== 4-Vinylphenol sulfate ==

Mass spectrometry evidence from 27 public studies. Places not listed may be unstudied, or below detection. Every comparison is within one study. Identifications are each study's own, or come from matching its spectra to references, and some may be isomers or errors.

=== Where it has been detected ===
blood plasma (Homo sapiens)  10 studies
blood serum (Homo sapiens)  5 studies
blood serum (Mus musculus)  5 studies
blood plasma (Mus musculus)  3 studies
urine (Homo sapiens)  2 studies
right ventricle (Rattus norvegicus)  2 studies
blood serum (Homo sapiens with Plasmodium falciparum)  1 study
blood plasma (Mus musculus with Plasmodium chabaudi)  1 study
heart (Mus musculus)  1 study
blood plasma (Rattus norvegicus)  1 study

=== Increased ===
4-day vegetarian diet vs habitual omnivorous diet — blood plasma of healthy omnivorous adult women — 2.4x (n=35)
current smokers vs never smokers — blood plasma of adults aged 40-80 years from the SPIROMICS cohort — 2.8x (n=57)
current smokers vs never smokers — blood plasma of older adults from the COPDGene cohort — 1.6x (n=65)
antibiotic cocktail vs normal drinking water, both exposed to air — serum of adult male C57BL/6J mice — 26x (n=7)
STZ plus high-fat diet (STAM) vs control at 4 weeks of age — serum of male C57BL/6 STAM-model mice at 4 weeks of age — 3.4x (n=5)
STZ plus high-fat diet (STAM) vs control at 7 weeks of age — serum of male C57BL/6 STAM-model mice at 7 weeks of age — 3.4x (n=5)
30 h after C. difficile challenge vs before challenge — cecal content of cefoperazone-treated adult C57BL/6 mice — 7.5x (n=7)
4-day vegetarian diet vs habitual omnivorous diet — urine of healthy omnivorous adult women — 2.7x (n=35)

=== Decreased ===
obesity without neuropathy vs lean controls — blood plasma of obese adults vs blood plasma of lean adults without neuropathy — 3x (n=43)
monocrotaline with vehicle vs control — right ventricular free wall of adult male rats — 1.9x (n=10)